**txbp-3 Tax1-binding protein 3 homolog in Caenorhabditis elegans**

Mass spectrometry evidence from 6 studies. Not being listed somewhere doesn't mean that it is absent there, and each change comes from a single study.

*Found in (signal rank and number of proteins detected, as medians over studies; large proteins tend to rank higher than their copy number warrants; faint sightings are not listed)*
whole organism; no. 2600 of 5100 (3 studies, 2000 to 3200)
whole body; no. 3000 of 5700 (2 studies, 2900 to 3100)
young adult; no. 3100 of 5400 (1 study)